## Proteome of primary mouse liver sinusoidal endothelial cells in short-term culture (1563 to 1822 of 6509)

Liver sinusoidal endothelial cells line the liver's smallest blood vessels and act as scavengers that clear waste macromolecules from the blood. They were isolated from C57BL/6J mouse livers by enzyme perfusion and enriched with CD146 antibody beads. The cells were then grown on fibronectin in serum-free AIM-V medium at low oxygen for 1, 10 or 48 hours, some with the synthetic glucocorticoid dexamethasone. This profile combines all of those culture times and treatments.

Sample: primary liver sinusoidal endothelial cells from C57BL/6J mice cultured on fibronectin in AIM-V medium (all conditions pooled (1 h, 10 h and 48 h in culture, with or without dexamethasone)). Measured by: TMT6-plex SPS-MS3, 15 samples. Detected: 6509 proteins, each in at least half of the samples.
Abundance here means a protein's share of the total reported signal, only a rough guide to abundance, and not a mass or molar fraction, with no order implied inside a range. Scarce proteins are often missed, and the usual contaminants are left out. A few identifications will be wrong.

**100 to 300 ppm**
Abat (4-aminobutyrate aminotransferase, mitochondrial) [P61922]; Abcc4 (ATP-binding cassette sub-family C member 4) [E9Q236]; Adam23 (Disintegrin and metalloproteinase domain-containing protein 23) [Q9R1V7]; Adamts1 (A disintegrin and metalloproteinase with thrombospondin motifs 1) [P97857]; Adgrl2 (Adhesion G protein-coupled receptor L2) [Q8JZZ7]; Afm (Afamin) [O89020]; Agk (Acylglycerol kinase, mitochondrial) [Q9ESW4]; Aip (AH receptor-interacting protein) [O08915]; Akr1b10 (aldose reductase) [G5E895]; Ampd2 (AMP deaminase 2) [Q9DBT5]; Ankhd1 (Ankyrin repeat and KH domain containing 1) [E9Q1M6]; Anks1a (Ankyrin repeat and SAM domain-containing protein 1A) [P59672]; Apeh (Acylamino-acid-releasing enzyme) [Q8R146]; Apex1 (DNA repair nuclease/redox regulator APEX1) [P28352]; Aplp2 (Amyloid beta precursor like protein 2) [Q06335]; Arfgef2 (Brefeldin A-inhibited guanine nucleotide-exchange protein 2) [A2A5R2]; Arg1 (Arginase-1) [Q61176]; Arglu1 (Arginine and glutamate-rich protein 1) [Q3UL36]; Arpin (Arpin) [Q9D0A3]; Aspscr1 (Tether containing UBX domain for GLUT4) [Q8VBT9]; Atp5f1e (ATP synthase F(1) complex subunit epsilon, mitochondrial) [P56382].
Atp6v1d (V-type proton ATPase subunit D) [P57746]; Atrx (Transcriptional regulator ATRX) [Q61687]; Baz1b (Tyrosine-protein kinase BAZ1B) [Q9Z277]; Bin1 (Myc box-dependent-interacting protein 1) [O08539]; Birc6 (Dual E2 ubiquitin-conjugating enzyme/E3 ubiquitin-protein ligase BIRC6) [O88738]; Bola2 (BolA-like protein 2) [Q8BGS2]; Brd4 (Bromodomain-containing protein 4) [Q9ESU6]; Bst2 (Bone marrow stromal antigen 2) [Q8R2Q8]; Ccar1 (Cell division cycle and apoptosis regulator protein 1) [Q8CH18]; Cd163 (Scavenger receptor cysteine-rich type 1 protein M130) [Q2VLH6]; Cd82 (CD82 antigen) [P40237]; Cdk17 (Cyclin-dependent kinase 17) [Q8K0D0]; Cdk5 (Cyclin-dependent kinase 5) [P49615]; Cdk5rap3 (CDK5 regulatory subunit-associated protein 3) [Q99LM2]; Cfdp1 (Craniofacial development protein 1) [O88271]; Chchd3 (MICOS complex subunit Mic19) [Q9CRB9]; Chmp1a (Charged multivesicular body protein 1a) [Q921W0]; Cldn5 (Claudin-5) [O54942]; Clip2 (CAP-Gly domain-containing linker protein 2) [Q9Z0H8]; Cmtr1 (Cap-specific mRNA (nucleoside-2'-O-)-methyltransferase 1) [Q9DBC3]; Cnrip1 (CB1 cannabinoid receptor-interacting protein 1) [Q5M8N0].
Copg2 (Coatomer subunit gamma-2) [Q9QXK3]; Cox6b1 (Cytochrome c oxidase subunit 6B1) [P56391]; Cpq (Carboxypeptidase Q) [Q9WVJ3]; Crocc (Rootletin) [Q8CJ40]; Csk (Tyrosine-protein kinase CSK) [P41241]; Csnk2a2 (Casein kinase II subunit alpha') [O54833]; Ctps2 (CTP synthase 2) [P70303]; Ctss (Cathepsin S) [O70370]; Cul2 (Cullin-2) [Q9D4H8]; Cyb5b (Cytochrome b5 type B) [Q9CQX2]; Cyp2f2 (Cytochrome P450 2F2) [P33267]; Cyrib (CYFIP-related Rac1 interactor B) [Q921M7]; Decr1 (2,4-dienoyl-CoA reductase [(3E)-enoyl-CoA-producing], mitochondrial) [Q9CQ62]; Ecscr (Endothelial cell-specific chemotaxis regulator) [Q3TZW0]; Ednrb (Endothelin receptor type B) [P48302]; Eif2a (Eukaryotic translation initiation factor 2A) [Q8BJW6]; Eif2ak2 (Interferon-induced, double-stranded RNA-activated protein kinase) [Q03963]; Eif3f (Eukaryotic translation initiation factor 3 subunit F) [Q9DCH4]; Eif4g3 (Eukaryotic translation initiation factor 4 gamma 3) [Q80XI3]; Eml2 (Echinoderm microtubule-associated protein-like 2) [Q7TNG5]; Epn1 (Epsin-1) [Q80VP1].
Erbin (Erbin) [Q80TH2]; Ergic1 (Endoplasmic reticulum-Golgi intermediate compartment protein 1) [Q9DC16]; Exoc3l2 (Exocyst complex component 3-like 2) [D3YUP5]; Exoc6 (Exocyst complex component 6) [Q8R313]; F11r (Junctional adhesion molecule A) [O88792]; F8 (Coagulation factor VIII) [Q06194]; Fis1 (Mitochondrial fission 1 protein) [Q9CQ92]; Fkbp9 (Peptidyl-prolyl cis-trans isomerase FKBP9) [Q9Z247]; Fndc3a (Fibronectin type-III domain-containing protein 3A) [Q8BX90]; Fyco1 (FYVE and coiled-coil domain-containing protein 1) [Q8VDC1]; G3bp1 (Ras GTPase-activating protein-binding protein 1) [P97855]; Galnt2 (Polypeptide N-acetylgalactosaminyltransferase 2) [Q6PB93]; Gcc2 (GRIP and coiled-coil domain-containing protein 2) [Q8CHG3]; Gfm1 (Elongation factor G, mitochondrial) [Q8K0D5]; Gga1 (ADP-ribosylation factor-binding protein GGA1) [Q8R0H9]; Gmfg (Glia maturation factor gamma) [Q9ERL7]; Gnaq (Guanine nucleotide-binding protein G(q) subunit alpha) [P21279]; Gng11 (Guanine nucleotide-binding protein G(I)/G(S)/G(O) subunit gamma-11) [P61953]; Gpr182 (G-protein coupled receptor 182) [P43142]; Hbb-b1/Hbb-b2 (Hemoglobin subunit beta-1) [P02088]; Hk2 (Hexokinase-2) [O08528].
Icam2 (Intercellular adhesion molecule 2) [P35330]; Idh3g (Isocitrate dehydrogenase [NAD] subunit gamma 1, mitochondrial) [P70404]; Ifi211 (Interferon-activable protein 211) [P0DOV1]; Iqsec1 (IQ motif and SEC7 domain-containing protein 1) [Q8R0S2]; Itpkb (Kinase) [B2RXC2]; Itpr1 (Inositol 1,4,5-trisphosphate-gated calcium channel ITPR1) [P11881]; Jup (Junction plakoglobin) [Q02257]; Kctd12 (BTB/POZ domain-containing protein KCTD12) [Q6WVG3]; Kdelr1/Kdelr2/Kdelr3 (ER lumen protein-retaining receptor 1) [Q99JH8]; Kif13b (Kinesin-like protein) [A0A286YCV9]; Kit (Mast/stem cell growth factor receptor Kit) [P05532]; Kpna1 (Importin subunit alpha-5) [Q60960]; Lamc1 (Laminin subunit gamma-1) [P02468]; Letm1 (Mitochondrial proton/calcium exchanger protein) [Q9Z2I0]; Lgals8 (Galectin-8) [Q9JL15]; Lgals9 (Galectin-9) [O08573]; Lgmn (Legumain) [O89017]; Lipa (Lysosomal acid lipase/cholesteryl ester hydrolase) [Q9Z0M5]; Lmbrd1 (Lysosomal cobalamin transport escort protein LMBD1) [Q8K0B2]; Map1b (Microtubule-associated protein 1B) [P14873]; Map7d1 (MAP7 domain containing 1) [A8Y5P4].
Marcksl1 (MARCKS-related protein) [P28667]; Mars1 (Methionine--tRNA ligase, cytoplasmic) [Q68FL6]; Mavs (Mitochondrial antiviral-signaling protein) [Q8VCF0]; Micall2 (MICAL-like protein 2) [Q3TN34]; Mmrn2 (Multimerin-2) [A6H6E2]; Mob4 (MOB-like protein phocein) [Q6PEB6]; Mthfd1l (Monofunctional C1-tetrahydrofolate synthase, mitochondrial) [Q3V3R1]; Mtor (Serine/threonine-protein kinase mTOR) [Q9JLN9]; Ndufa12 (NADH dehydrogenase [ubiquinone] 1 alpha subcomplex subunit 12) [Q7TMF3]; Ndufa4 (Cytochrome c oxidase subunit NDUFA4) [Q62425]; Ndufa7 (NADH dehydrogenase [ubiquinone] 1 alpha subcomplex subunit 7) [Q9Z1P6]; Ndufa8 (NADH dehydrogenase [ubiquinone] 1 alpha subcomplex subunit 8) [Q9DCJ5]; Ndufb4 (NADH dehydrogenase [ubiquinone] 1 beta subcomplex subunit 4) [Q9CQC7]; Ndufs2 (NADH dehydrogenase [ubiquinone] iron-sulfur protein 2, mitochondrial) [Q91WD5]; Ndufs3 (NADH dehydrogenase [ubiquinone] iron-sulfur protein 3, mitochondrial) [Q9DCT2]; Ndufs8 (NADH dehydrogenase [ubiquinone] iron-sulfur protein 8, mitochondrial) [Q8K3J1]; Nek7 (Serine/threonine-protein kinase Nek7) [Q9ES74]; Nfyb (Nuclear transcription factor Y subunit beta) [P63139]; Nme1 (Nucleoside diphosphate kinase A) [P15532]; Nmt1 (Glycylpeptide N-tetradecanoyltransferase 1) [O70310]; Nop58 (Nucleolar protein 58) [Q6DFW4].
Nup133 (Nuclear pore complex protein Nup133) [Q8R0G9]; Nup153 (Nuclear pore complex protein Nup153) [E9Q3G8]; Nxf1 (Nuclear RNA export factor 1) [Q99JX7]; Oas1a (2'-5'-oligoadenylate synthase 1A) [P11928]; Oasl1 (2'-5'-oligoadenylate synthase-like protein 1) [Q8VI94]; Osbpl11 (Oxysterol-binding protein-related protein 11) [Q8CI95]; Osmr (Oncostatin-M-specific receptor subunit beta) [O70458]; Otud4 (OTU domain-containing protein 4) [B2RRE7]; P2rx4 (P2X purinoceptor 4) [Q9JJX6]; Paics (Bifunctional phosphoribosylaminoimidazole carboxylase/phosphoribosylaminoimidazole succinocarboxamide synthetase) [Q9DCL9]; Papss2 (Bifunctional 3'-phosphoadenosine 5'-phosphosulfate synthase 2) [O88428]; Pccb (Propionyl-CoA carboxylase beta chain, mitochondrial) [Q99MN9]; Pcdh17 (Protocadherin 17) [E9PXF0]; Pcmt1 (Protein-L-isoaspartate(D-aspartate) O-methyltransferase) [P23506]; Pdcd10 (Programmed cell death protein 10) [Q8VE70]; Pfdn2 (Prefoldin subunit 2) [O70591]; Pfkp (ATP-dependent 6-phosphofructokinase, platelet type) [Q9WUA3]; Pgm5 (Phosphoglucomutase-like protein 5) [Q8BZF8]; Phf11 (PHD finger protein 11) [A6H5X4]; Pip4k2b (Phosphatidylinositol 5-phosphate 4-kinase type-2 beta) [Q80XI4]; Pip5k1c (Phosphatidylinositol 4-phosphate 5-kinase type-1 gamma) [O70161].
Pitpnb (Phosphatidylinositol transfer protein beta isoform) [P53811]; Pkn1 (Serine/threonine-protein kinase N1) [P70268]; Plin3 (Perilipin-3) [Q9DBG5]; Plpp1 (Phospholipid phosphatase 1) [Q61469]; Plxnd1 (Plexin-D1) [Q3UH93]; Pofut1 (GDP-fucose protein O-fucosyltransferase 1) [Q91ZW2]; Polr2b (DNA-directed RNA polymerase II subunit RPB2) [Q8CFI7]; Ppp1cb (Serine/threonine-protein phosphatase PP1-beta catalytic subunit) [P62141]; Ppp1r12c (Protein phosphatase 1 regulatory subunit 12C) [Q3UMT1]; Ppp1r18 (Phostensin) [Q8BQ30]; Ppp2r5d (Serine/threonine-protein phosphatase 2A 56 kDa regulatory subunit) [Q91V89]; Ppp3ca (Protein phosphatase 3 catalytic subunit alpha) [P63328]; Ppp5c (Serine/threonine-protein phosphatase 5) [Q60676]; Preb (Guanine nucleotide-exchange factor SEC12) [Q9WUQ2]; Prpf3 (U4/U6 small nuclear ribonucleoprotein Prp3) [Q922U1]; Prpf31 (U4/U6 small nuclear ribonucleoprotein Prp31) [Q8CCF0]; Prpf38b (Pre-mRNA-splicing factor 38B) [Q80SY5]; Prpsap1 (Phosphoribosyl pyrophosphate synthase-associated protein 1) [Q9D0M1]; Prrc2a (Protein PRRC2A) [Q7TSC1]; Psma4 (Proteasome subunit alpha type-4) [Q9R1P0]; Psmb3 (Proteasome subunit beta type-3) [Q9R1P1].
Psmd12 (26S proteasome non-ATPase regulatory subunit 12) [Q9D8W5]; Psmd4 (26S proteasome non-ATPase regulatory subunit 4) [O35226]; Ptbp1 (Polypyrimidine tract-binding protein 1) [P17225]; Ptgr3 (Prostaglandin reductase-3) [Q8BGC4]; Ptpn1 (Tyrosine-protein phosphatase non-receptor type 1) [P35821]; Ptpn6 (Tyrosine-protein phosphatase non-receptor type 6) [P29351]; Ptpra (Receptor-type tyrosine-protein phosphatase alpha) [P18052]; Rab22a (Ras-related protein Rab-22A) [P35285]; Rab31 (Ras-related protein Rab-31) [Q921E2]; Rad21 (Double-strand-break repair protein rad21 homolog) [Q61550]; Raver1 (Ribonucleoprotein PTB-binding 1) [Q9CW46]; Rbm22 (Pre-mRNA-splicing factor RBM22) [Q8BHS3]; Rbp1 (Retinol-binding protein 1) [Q00915]; Rbpms (RNA-binding protein with multiple splicing) [Q9WVB0]; Rgn (Regucalcin) [Q64374]; Rpap3 (RNA polymerase II-associated protein 3) [Q9D706]; Rpl30 (Large ribosomal subunit protein eL30) [P62889]; Rps10 (Small ribosomal subunit protein eS10) [P63325]; Rps14 (Small ribosomal subunit protein uS11) [P62264]; Rps6ka3 (Ribosomal protein S6 kinase alpha-3) [P18654]; Rufy3 (Protein RUFY3) [Q9D394].
Safb2 (Scaffold attachment factor B2) [Q80YR5]; Sar1a (Small COPII coat GTPase SAR1A) [P36536]; Sdf2 (Stromal cell-derived factor 2) [Q9DCT5]; Sec24b (SEC24 homolog B, COPII coat complex component) [Q80ZX0]; Sec61b (Protein transport protein Sec61 subunit beta) [Q9CQS8]; Septin8 (Septin-8) [Q8CHH9]; Serinc3 (Serine incorporator 3) [Q9QZI9]; Set (Protein SET) [Q9EQU5]; Sfxn1 (Sideroflexin-1) [Q99JR1]; Sgsh (Heparan N-sulfatase) [Q9EQ08]; Sgta (Small glutamine-rich tetratricopeptide repeat-containing protein alpha) [Q8BJU0]; Sh3bgrl (Adapter Sh3bgrl) [Q9JJU8]; Sin3a (Paired amphipathic helix protein Sin3a) [Q60520]; Slc12a4 (Solute carrier family 12 member 4) [Q9JIS8]; Slc25a11 (Mitochondrial 2-oxoglutarate/malate carrier protein) [Q9CR62]; Slc25a20 (Mitochondrial carnitine/acylcarnitine carrier protein) [Q9Z2Z6]; Slc27a2 (Long-chain fatty acid transport protein 2) [O35488]; Slc29a1 (Equilibrative nucleoside transporter 1) [Q9JIM1]; Slc2a1 (Solute carrier family 2, facilitated glucose transporter member 1) [P17809]; Slco2a1 (Solute carrier organic anion transporter family member 2A1) [Q9EPT5]; Snap29 (Synaptosomal-associated protein 29) [Q9ERB0].
Snf8 (Vacuolar-sorting protein SNF8) [Q9CZ28]; Snrpa1 (U2 small nuclear ribonucleoprotein A') [P57784]; Sntb1 (Beta-1-syntrophin) [Q99L88]; Snu13 (NHP2-like protein 1) [Q9D0T1]; Srsf10 (Serine/arginine-rich splicing factor 10) [Q9R0U0]; Srsf2 (Serine/arginine-rich splicing factor 2) [Q62093]; Srsf3 (Serine/arginine-rich splicing factor 3) [P84104]; Srsf5 (Serine/arginine-rich splicing factor 5) [O35326]; Ssr4 (Translocon-associated protein subunit delta) [Q62186]; Stat6 (Signal transducer and transcription activator 6) [P52633]; Stk25 (Serine/threonine-protein kinase 25) [Q9Z2W1]; Stmn1 (Stathmin) [P54227]; Strip1 (Striatin-interacting protein 1) [Q8C079]; Stx7 (Syntaxin-7) [O70439]; Suclg1 (Succinate--CoA ligase [ADP/GDP-forming] subunit alpha, mitochondrial) [Q9WUM5]; Sun2 (SUN domain-containing protein 2) [Q8BJS4]; Supt6h (Transcription elongation factor SPT6) [Q62383]; Tax1bp1 (Tax1-binding protein 1 homolog) [Q3UKC1]; Tbc1d2b (TBC1 domain family member 2B) [Q3U0J8]; Tbca (Tubulin-specific chaperone A) [P48428]; Tbcb (Tubulin-folding cofactor B) [Q9D1E6].
Tbcd (Tubulin-specific chaperone D) [Q8BYA0]; Tbck (TBC domain-containing protein kinase-like protein) [Q8BM85]; Tex2 (Testis-expressed protein 2) [Q6ZPJ0]; Thbd (Thrombomodulin) [P15306]; Tkfc (Triokinase/FMN cyclase) [Q8VC30]; Tmed5 (Transmembrane emp24 domain-containing protein 5) [Q9CXE7]; Tmem205 (Transmembrane protein 205) [Q91XE8]; Tmem30a (Cell cycle control protein 50A) [Q8VEK0]; Tmt1a (Methyltransferase like 7A1) [Q8C6B0]; Tnpo3 (Transportin-3) [Q6P2B1]; Trappc11 (Trafficking protein particle complex subunit 11) [B2RXC1]; Trip11 (Thyroid hormone receptor interactor 11) [E9Q512]; Txndc5 (Thioredoxin domain-containing protein 5) [Q91W90]; Ufd1 (Ubiquitin recognition factor in ER-associated degradation protein 1) [P70362]; Ugt1a9 (UDP-glucuronosyltransferase 1A9) [Q62452]; Usp19 (Ubiquitin carboxyl-terminal hydrolase 19) [Q3UJD6]; Usp4 (Ubiquitin carboxyl-terminal hydrolase 4) [P35123]; Vipas39 (Spermatogenesis-defective protein 39 homolog) [Q8BGQ1]; Vps18 (Vacuolar protein sorting-associated protein 18 homolog) [Q8R307]; Vps33a (Vacuolar protein sorting-associated protein 33A) [Q9D2N9]; Vps36 (Vacuolar protein-sorting-associated protein 36) [Q91XD6].
Vta1 (Vacuolar protein sorting-associated protein VTA1 homolog) [Q9CR26]; Vwa8 (von Willebrand factor A domain-containing protein 8) [Q8CC88]; Wbp11 (WW domain-binding protein 11) [Q923D5]; Wdr45b (WD repeat domain phosphoinositide-interacting protein 3) [Q9CR39]; Wdr91 (WD repeat-containing protein 91) [Q7TMQ7]; Yes1 (Tyrosine-protein kinase Yes) [Q04736]; Zmpste24 (CAAX prenyl protease 1 homolog) [Q80W54]; Znf638 (Zinc finger protein 638) [Q61464].